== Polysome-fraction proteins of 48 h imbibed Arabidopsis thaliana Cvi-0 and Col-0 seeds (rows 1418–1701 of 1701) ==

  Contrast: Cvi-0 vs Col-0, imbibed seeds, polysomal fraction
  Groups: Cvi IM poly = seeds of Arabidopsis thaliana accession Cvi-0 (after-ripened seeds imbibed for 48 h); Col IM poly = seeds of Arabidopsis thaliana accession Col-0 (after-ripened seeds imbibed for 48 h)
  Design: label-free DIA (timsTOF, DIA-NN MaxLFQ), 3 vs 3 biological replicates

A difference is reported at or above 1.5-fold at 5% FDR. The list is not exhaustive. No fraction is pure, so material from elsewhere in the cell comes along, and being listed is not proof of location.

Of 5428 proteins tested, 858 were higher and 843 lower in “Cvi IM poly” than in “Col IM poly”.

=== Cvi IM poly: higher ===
Gene name	Protein	Fold change	Consistent replicates
GULLO2	L-gulonolactone oxidase 2	2.2×	3/3
WIN2	Probable protein phosphatase 2C 59	2.2×	3/3
CPK5/CPK6	Calcium-dependent protein kinase 5	2.2×	3/3
At2g30620	Histone H1.2	2.2×	3/3
CAD1	Probable cinnamyl alcohol dehydrogenase 1	2.2×	3/3
P23-1	Co-chaperone protein p23-1	2.2×	3/3
MPA24.10	2-oxoglutarate dehydrogenase, mitochondrial	2.2×	3/3
IMDH3	3-isopropylmalate dehydrogenase 3, chloroplastic	2.2×	3/3
At1g50380	Prolyl endopeptidase	2.2×	3/3
BTR1	Protein BTR1	2.2×	3/3
DAP1	AT5g60160/f15l12_20	2.2×	3/3
PXG2	Peroxygenase 2	2.2×	3/3
ChlADR2	NADPH-dependent aldehyde reductase 2, chloroplastic	2.2×	3/3
EMB2360	Glutathione reductase, chloroplastic	2.2×	3/3
At4g36195	Prolyl carboxypeptidase like protein	2.2×	3/3
PGK1	Phosphoglycerate kinase 1, chloroplastic	2.2×	3/3
SBP2	Selenium-binding protein 2	2.1×	3/3
IMPA9	Importin subunit alpha-9	2.1×	3/3
At1g22660	Polynucleotide adenylyltransferase family protein	2.1×	3/3
HSD1	11-beta-hydroxysteroid dehydrogenase 1A	2.1×	3/3
At1g60710	Probable aldo-keto reductase 4	2.1×	3/3
RH8	DEAD-box ATP-dependent RNA helicase 8	2.1×	3/3
ISPD	2-C-methyl-D-erythritol 4-phosphate cytidylyltransferase, chloroplastic	2.1×	3/3
MitHPPK/DHPS	Folate synthesis bifunctional protein, mitochondrial	2.1×	3/3
CYP38	Peptidyl-prolyl cis-trans isomerase CYP38, chloroplastic	2.1×	3/3
TRA2	Aldolase-type TIM barrel family protein	2.1×	3/3
FBA4/FBA5/FBA8/…	Fructose-bisphosphate aldolase 4, cytosolic	2.1×	3/3
HIR4	Hypersensitive-induced response protein 4	2.1×	3/3
At2g47970	NPL4-like protein 2	2.1×	3/3
At4g12130	Putative transferase At4g12130, mitochondrial	2.1×	3/3
At5g08100	Isoaspartyl peptidase/L-asparaginase 1	2.1×	3/3
At1g32060	Phosphoribulokinase, chloroplastic	2.1×	3/3
At4g14145	At4g14145	2.1×	3/3
FTIP3	FT-interacting protein 3	2.1×	3/3
NHL39	Late embryogenesis abundant (LEA) hydroxyproline-rich glycoprotein family	2.1×	3/3
UBP14	Ubiquitin carboxyl-terminal hydrolase 14	2.1×	3/3
LETM2	Mitochondrial proton/calcium exchanger protein	2.1×	3/3
At5g66090	Cell wall integrity/stress response component	2.1×	3/3
At3g15090	AT3g15090/K15M2_24	2.1×	3/3
RTNLB13	Reticulon-like protein B13	2.1×	3/3
GLU2	Ferredoxin-dependent glutamate synthase 2, chloroplastic	2.1×	3/3
ABC1	Protein ABC transporter 1, mitochondrial	2.1×	3/3
CAT1	Catalase-1	2.1×	3/3
LAP1	Leucine aminopeptidase 1	2.1×	3/3
At1g35190	2-oxoglutarate (2OG) and Fe(II)-dependent oxygenase superfamily protein	2.1×	3/3
NCER1	Neutral ceramidase 1	2.1×	3/3
ATG7	Ubiquitin-like modifier-activating enzyme atg7	2.1×	3/3
MPK4	Mitogen-activated protein kinase 4	2.1×	3/3
LSM3B/LSM3A	Sm-like protein LSM3B	2.1×	3/3
IMK3	Probable leucine-rich repeat receptor-like protein kinase IMK3	2.1×	3/3
At3g25290	Cytochrome b561 and DOMON domain-containing protein At3g25290	2.1×	3/3
At5g15910	NAD(P)-binding Rossmann-fold superfamily protein	2.1×	3/3
GLB1	Nitrogen regulatory protein P-II homolog	2.1×	3/3
S-ACP-DES5	Stearoyl-[acyl-carrier-protein] 9-desaturase 5, chloroplastic	2.1×	3/3
At4g36945	PLC-like phosphodiesterases superfamily protein	2.1×	3/3
EIF2B	Eukaryotic translation initiation factor 2 subunit beta	2.1×	3/3
APC3	Calcium-dependent mitochondrial ATP-magnesium/phosphate carrier protein 3	2.1×	3/3
At2g35010	Thioredoxin O1, mitochondrial	2×	3/3
CCT1	T-complex protein 1 subunit alpha	2×	3/3
PURA1	Transcription factor Pur-alpha 1	2×	3/3
At2g24420	AT2G24420 protein	2×	3/3
At2g32600	At2g32600/T26B15.16	2×	3/3
SYP51	Syntaxin-51	2×	3/3
At4g01130	GDSL esterase/lipase At4g01130	2×	3/3
GDPDL4	Glycerophosphodiester phosphodiesterase GDPDL4	2×	3/3
IPK2b	Inositol polyphosphate multikinase beta	2×	3/3
OBL1	Triacylglycerol lipase OBL1	2×	3/3
CDC48B	Cell division control protein 48 homolog B	2×	3/3
DLD	D-lactate dehydrogenase [cytochrome], mitochondrial	2×	3/3
At5g11700	Ephrin type-B receptor	2×	3/3
ITPK4	Inositol 1,3,4-trisphosphate 5/6-kinase 4	2×	3/3
UGP1/UGP2	UTP--glucose-1-phosphate uridylyltransferase 1	2×	3/3
PDV2	Plastid division protein PDV2	2×	3/3
At4g29490	Xaa-Pro dipeptidase	2×	3/3
HGO	Homogentisate 1,2-dioxygenase	2×	3/3
AAE18	Probable acyl-activating enzyme 18, peroxisomal	2×	3/3
PBD2	Proteasome subunit beta type-2-B	2×	3/3
SSL9	Protein STRICTOSIDINE SYNTHASE-LIKE 9	2×	3/3
TMK3	Receptor-like kinase TMK3	2×	3/3
At1g22280	Probable protein phosphatase 2C 9	2×	3/3
STR4	Rhodanese-like domain-containing protein 4, chloroplastic	2×	3/3
At1g66430	Probable fructokinase-6, chloroplastic	2×	3/3
At5g66530	glucose-6-phosphate 1-epimerase	2×	3/3
CYOP	Probable cytosolic oligopeptidase A	2×	3/3
CLPB3	Chaperone protein ClpB3, chloroplastic	2×	3/3
UAH	Ureidoglycolate hydrolase	2×	3/3
ALDH12A1	Delta-1-pyrroline-5-carboxylate dehydrogenase 12A1, mitochondrial	2×	3/3
At5g20655	Vacuolar membrane protease	2×	3/3
PGM2	Probable 2,3-bisphosphoglycerate-independent phosphoglycerate mutase 2	2×	3/3
CEQORH	Chloroplast envelope quinone oxidoreductase homolog	2×	3/3
GAPC2	Glyceraldehyde-3-phosphate dehydrogenase GAPC2, cytosolic	1.9×	3/3
PAD2/PAD1	Proteasome subunit alpha type-7-B	1.9×	3/3
FDH1	Formate dehydrogenase, chloroplastic/mitochondrial	1.9×	3/3
VLN4	Villin-4	1.9×	3/3
MES6	Putative methylesterase 6	1.9×	3/3
GAPB	Glyceraldehyde-3-phosphate dehydrogenase GAPB, chloroplastic	1.9×	3/3
PGI1	Glucose-6-phosphate isomerase 1, chloroplastic	1.9×	3/3
GLN1-3	Glutamine synthetase cytosolic isozyme 1-3	1.9×	3/3
At4g28440	Uncharacterized protein At4g28440	1.9×	3/3
SPMS	Spermine synthase	1.9×	3/3
At5g48970	Mitochondrial thiamine diphosphate carrier 2	1.9×	3/3
SPPA	Serine protease SPPA, chloroplastic	1.9×	3/3
At5g19150	ATP-dependent (S)-NAD(P)H-hydrate dehydratase	1.9×	3/3
OOP	Organellar oligopeptidase A, chloroplastic/mitochondrial	1.9×	3/3
MCCB	Methylcrotonoyl-CoA carboxylase beta chain, mitochondrial	1.9×	3/3
OSCA3.1	Hyperosmolality-gated Ca2+ permeable channel 3.1	1.9×	3/3
PGL3	6-phosphogluconolactonase 3, chloroplastic	1.9×	3/3
DHAD	Dihydroxy-acid dehydratase, chloroplastic	1.9×	3/3
CAP1	Cyclase-associated protein 1	1.9×	3/3
At4g09670	Uncharacterized oxidoreductase At4g09670	1.9×	3/3
At1g04850	F13M7.16 protein	1.9×	3/3
At4g29120	Probable 3-hydroxyisobutyrate dehydrogenase-like 1, mitochondrial	1.9×	3/3
XDH1	Xanthine dehydrogenase 1	1.9×	3/3
CBSDUF2	DUF21 domain-containing protein At4g14230	1.9×	3/3
EIF(ISO)4G1	Eukaryotic translation initiation factor isoform 4G-1	1.9×	3/3
At5g07330	At5g07330	1.9×	3/3
FAO1	Long-chain-alcohol oxidase FAO1	1.8×	3/3
At1g14170	F7A19.25 protein	1.8×	3/3
FAP1	Fatty-acid-binding protein 1	1.8×	3/3
ACLB-1/ACLB-2	ATP-citrate synthase beta chain protein 1	1.8×	3/3
SYP71	Syntaxin-71	1.8×	3/3
At1g09640	Probable elongation factor 1-gamma 1	1.8×	3/3
BRO1	Vacuolar-sorting protein BRO1	1.8×	3/3
IMK2	Probably inactive leucine-rich repeat receptor-like protein kinase IMK2	1.8×	3/3
DTX12	Protein DETOXIFICATION 12	1.8×	3/3
At3g02740	Eukaryotic aspartyl protease family protein	1.8×	3/3
PBA1	Proteasome subunit beta type-6	1.8×	3/3
At1g48090	Calcium-dependent lipid-binding family protein	1.8×	3/3
STR1	Thiosulfate/3-mercaptopyruvate sulfurtransferase 1, mitochondrial	1.8×	3/3
VSR1	Vacuolar-sorting receptor 1	1.8×	3/3
At5g18630	Alpha/beta-Hydrolases superfamily protein	1.7×	3/3
DRT101	Phosphoacetylglucosamine mutase	1.7×	3/3
PBG1	Proteasome subunit beta type-4	1.7×	3/3
TRX4	Thioredoxin H4	1.7×	3/3
PBC2/PBC1	Proteasome subunit beta type-3-B	1.7×	3/3
NSP2	Thiohydroximate-O-sulfate sulfur/sulfate-lyase (nitrile-forming) NSP2	1.7×	3/3

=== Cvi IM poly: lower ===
Gene	Protein name	Fold change	Consistent replicates
MNS3	Mannosyl-oligosaccharide 1,2-alpha-mannosidase MNS3	2.3×	3/3
MSJ1.26	DNA polymerase V family	2.3×	3/3
GNTI	Alpha-1,3-mannosyl-glycoprotein 2-beta-N-acetylglucosaminyltransferase	2.3×	3/3
RABE1C	Ras-related protein RABE1c	2.3×	3/3
PEX11D	Peroxisomal membrane protein 11D	2.3×	3/3
At1g63660	GMP synthase [glutamine-hydrolyzing]	2.3×	3/3
MOS4	Pre-mRNA-splicing factor SPF27 homolog	2.3×	3/3
ATRPAC42	DNA-directed RNA polymerase family protein	2.3×	3/3
RPS8A	Small ribosomal subunit protein eS8z	2.3×	3/3
ACO2	Aconitate hydratase 2, mitochondrial	2.3×	3/3
DWF5	7-dehydrocholesterol reductase	2.3×	3/3
URH2	Probable uridine nucleosidase 2	2.3×	3/3
KLCR1	Protein KINESIN LIGHT CHAIN-RELATED 1	2.3×	3/3
P67	Pentatricopeptide repeat-containing protein At4g16390, chloroplastic	2.3×	3/3
At1g80270	Pentatricopeptide repeat-containing protein At1g80270, mitochondrial	2.3×	3/3
RPS24A	Small ribosomal subunit protein eS24z	2.3×	3/3
SDF2	Stromal cell-derived factor 2-like protein	2.3×	3/3
DRP1A	Phragmoplastin DRP1A	2.3×	3/3
UGE1	Bifunctional UDP-glucose 4-epimerase and UDP-xylose 4-epimerase 1	2.3×	3/3
At4g24330	At4g24330	2.3×	3/3
MIRO2	Mitochondrial Rho GTPase 2	2.3×	3/3
ALKBH10B	RNA demethylase ALKBH10B	2.3×	3/3
ASP3	Aspartate aminotransferase 3, chloroplastic	2.3×	3/3
MFB16.9	SEC12-like protein	2.3×	3/3
LOX1	Linoleate 9S-lipoxygenase 1	2.3×	3/3
FTSZ1	Cell division protein FtsZ homolog 1, chloroplastic	2.3×	3/3
SBT1.2	Subtilisin-like protease SBT1.2	2.3×	2/2
RPS19A	Small ribosomal subunit protein eS19z	2.3×	3/3
VLN2	Villin-2	2.2×	3/3
CYS4	Cysteine proteinase inhibitor 4	2.2×	3/3
RPS9B	Small ribosomal subunit protein uS4z	2.2×	3/3
At2g20060	Large ribosomal subunit protein uL4m	2.2×	3/3
TBL18	Protein trichome birefringence-like 18	2.2×	3/3
RPL18C	Large ribosomal subunit protein eL18x	2.2×	3/3
TPS8	Probable alpha,alpha-trehalose-phosphate synthase [UDP-forming] 8	2.2×	2/2
SKD1	Protein SUPPRESSOR OF K(+) TRANSPORT GROWTH DEFECT 1	2.2×	3/3
At2g20760	Clathrin light chain 1	2.2×	3/3
PDE327	FAD/NAD(P)-binding oxidoreductase family protein	2.2×	2/2
PTAC2	Pentatricopeptide repeat-containing protein At1g74850, chloroplastic	2.2×	3/3
CML14/CML13	Probable calcium-binding protein CML14	2.2×	3/3
ACA7/ACA2	Putative calcium-transporting ATPase 7, plasma membrane-type	2.2×	3/3
At3g13410	2-C-methyl-D-erythritol 4-phosphate cytidylyltransferase	2.2×	3/3
SPPL1	Signal peptide peptidase-like 1	2.2×	2/2
At5g36230	ARM repeat superfamily protein	2.2×	3/3
IPP2	Isopentenyl-diphosphate Delta-isomerase II, chloroplastic	2.2×	3/3
NPF2.10	Protein NRT1/ PTR FAMILY 2.10	2.2×	3/3
RH7	DEAD-box ATP-dependent RNA helicase 7	2.2×	3/3
XXT5	Probable xyloglucan 6-xylosyltransferase 5	2.2×	2/2
At3g47910	Ubiquitin carboxyl-terminal hydrolase-related protein	2.2×	3/3
IPMS2/IPMS1	2-isopropylmalate synthase 2, chloroplastic	2.2×	3/3
FK	Delta(14)-sterol reductase	2.2×	3/3
HP30-2	Chloroplastic import inner membrane translocase subunit HP30-2	2.2×	3/3
AMC4	Metacaspase-4	2.2×	3/3
NTF2A	Nuclear transport factor 2A	2.2×	3/3
DELTA-OAT	Ornithine aminotransferase, mitochondrial	2.2×	3/3
BGLU44	Beta-glucosidase 44	2.2×	3/3
BGAL10	Beta-galactosidase 10	2.2×	3/3
XYL1	Alpha-xylosidase 1	2.2×	3/3
RH32	DEAD-box ATP-dependent RNA helicase 32	2.2×	3/3
KTI12	Protein KTI12 homolog	2.2×	3/3
GB210	Nuclear pore complex protein GP210	2.2×	3/3
ALDH3I1	Aldehyde dehydrogenase family 3 member I1, chloroplastic	2.2×	3/3
REIL2	Cytoplasmic 60S subunit biogenesis factor REI1 homolog 2	2.2×	3/3
BIG1	Brefeldin A-inhibited guanine nucleotide-exchange protein 1	2.2×	3/3
GC1	Golgin candidate 1	2.2×	3/3
At5g14450	GDSL esterase/lipase At5g14450	2.2×	3/3
RPS14B	Small ribosomal subunit protein uS11y	2.2×	2/2
RPS9C/RPS9B	Small ribosomal subunit protein uS4y	2.2×	3/3
PMD1	Peroxisomal and mitochondrial division factor 1	2.1×	3/3
At3g27570	Sucrase/ferredoxin-like family protein	2.1×	3/3
CBSDUF1	DUF21 domain-containing protein At4g14240	2.1×	3/3
ZDS1	Zeta-carotene desaturase, chloroplastic/chromoplastic	2.1×	3/3
TRAPPC12	Tetratricopeptide repeat (TPR)-like superfamily protein	2.1×	3/3
NAA10	N-terminal acetyltransferase A complex catalytic subunit NAA10	2.1×	3/3
ARP4	Actin-related protein 4	2.1×	3/3
CCP1	AT2G34560 protein	2.1×	3/3
MDB19.5	Alpha/beta-Hydrolases superfamily protein	2.1×	3/3
At1g24267	BZIP transcription factor, putative (DUF1664)	2.1×	3/3
ASP1	Aspartate aminotransferase, mitochondrial	2.1×	3/3
TMK4	Receptor-like kinase TMK4	2.1×	3/3
At2g39960	Signal peptidase complex subunit 2	2.1×	3/3
MEBL	Membrane protein of ER body-like protein	2.1×	3/3
SPI	Protein SPIRRIG	2.1×	2/2
SCPL42	Serine carboxypeptidase-like 42	2.1×	3/3
GLPK	Glycerol kinase	2.1×	3/3
RANGAP1	RAN GTPase-activating protein 1	2.1×	3/3
At1g65270	ER membrane protein complex subunit 10	2.1×	3/3
TUBA1	Tubulin alpha-1 chain	2.1×	3/3
C50	Chaperone protein dnaJ 50	2.1×	3/3
TPS5	Alpha,alpha-trehalose-phosphate synthase [UDP-forming] 5	2.1×	3/3
NAA15	N-terminal acetyltransferase A complex auxiliary subunit NAA15	2.1×	3/3
At4g31810	Small ribosomal subunit protein mS47	2.1×	3/3
OEP40	Uncharacterized protein At3g57990	2.1×	3/3
At4g32130	ER membrane protein complex subunit 7 homolog	2.1×	3/3
At3g05230	Signal peptidase complex subunit 3A	2.1×	3/3
AMPD	AMP deaminase	2×	3/3
At1g51540	At1g51540	2×	3/3
RLK902	Probable inactive receptor kinase RLK902	2×	3/3
At3g07570	Cytochrome b561 and DOMON domain-containing protein At3g07570	2×	3/3
KEU	SNARE-interacting protein KEULE	2×	3/3
SCY1	Preprotein translocase subunit SCY1, chloroplastic	2×	3/3
FTSZ2-1	Cell division protein FtsZ homolog 2-1, chloroplastic	2×	3/3
CDS5	Phosphatidate cytidylyltransferase 5, chloroplastic	2×	3/3
MTHFR2	Methylenetetrahydrofolate reductase (NADH) 2	2×	3/3
FRO1	NADH dehydrogenase [ubiquinone] iron-sulfur protein 4, mitochondrial	2×	3/3
PATROL1	Protein unc-13 homolog	2×	3/3
TIC110	Protein TIC110, chloroplastic	2×	3/3
At3g04830	ER membrane protein complex subunit 2	2×	3/3
FACE1	CAAX prenyl protease 1 homolog	2×	3/3
At1g52600	Signal peptidase complex catalytic subunit SEC11	2×	3/3
At1g33810	Zinc finger/BTB domain protein	2×	3/3
OEP64	Outer envelope protein 64, chloroplastic	2×	3/3
FZL	Probable transmembrane GTPase FZO-like, chloroplastic	2×	3/3
At5g27430	Signal peptidase complex subunit 3B	2×	3/3
MDF20.5	Isopentenyl-diphosphate delta-isomerase	2×	3/3
PDX11	Pyridoxal 5'-phosphate synthase subunit PDX1.1	2×	3/3
At1g65900	At1g65900/F12P19_7	1.9×	3/3
GPX3	Probable glutathione peroxidase 3, mitochondrial	1.9×	3/3
CYP96A11	Cytochrome P450, family 96, subfamily A, polypeptide 11	1.9×	3/3
At3g16200	DNA-directed RNA polymerase subunit beta	1.9×	3/3
GMII	Alpha-mannosidase 2	1.9×	3/3
CATHB2	Cathepsin B-like protease 2	1.9×	3/3
ACA2	Calcium-transporting ATPase 2, plasma membrane-type	1.9×	3/3
At2g17340	Damage-control phosphatase At2g17340	1.9×	3/3
RANGAP2	RAN GTPase-activating protein 2	1.9×	3/3
PDR2	Probable manganese-transporting ATPase PDR2	1.9×	3/3
SETH5	Transducin family protein / WD-40 repeat family protein	1.9×	3/3
RPL12A/RPL12C/RPL12B	Large ribosomal subunit protein uL11z	1.9×	3/3
AHA1	ATPase 1, plasma membrane-type	1.9×	3/3
NSF	Vesicle-fusing ATPase	1.9×	3/3
TOC159	Translocase of chloroplast 159, chloroplastic	1.9×	3/3
At5g05200	Uncharacterized aarF domain-containing protein kinase At5g05200, chloroplastic	1.9×	3/3
PDIL5-2	Protein disulfide-isomerase 5-2	1.9×	3/3
SMT2	24-methylenesterol C-methyltransferase 2	1.9×	3/3
LARP1A	La-related protein 1A	1.9×	3/3
MS2	5-methyltetrahydropteroyltriglutamate--homocysteine methyltransferase 2	1.9×	3/3
DIM	Delta(24)-sterol reductase	1.8×	3/3
IPUT1	Inositol phosphorylceramide glucuronosyltransferase 1	1.8×	3/3
At1g09390	GDSL esterase/lipase At1g09390	1.8×	3/3
RPS6A/RPS6B	Small ribosomal subunit protein eS6z	1.8×	3/3
MUD21.12	Ribosomal protein L25/Gln-tRNA synthetase, anti-codon-binding domain-containing protein	1.8×	3/3
accD	Acetyl-coenzyme A carboxylase carboxyl transferase subunit beta, chloroplastic	1.8×	3/3
ACR12	ACT domain-containing protein ACR12	1.8×	3/3
At1g27190	Probable inactive receptor kinase At1g27190	1.8×	3/3
RPL9B	Large ribosomal subunit protein uL6z/uL6y	1.8×	3/3
TIF3C1	Eukaryotic translation initiation factor 3 subunit C	1.7×	3/3
RAR1	Cysteine and histidine-rich domain-containing protein RAR1	1.7×	3/3
ICMEL2	Probable isoprenylcysteine alpha-carbonyl methylesterase ICMEL2	1.6×	3/3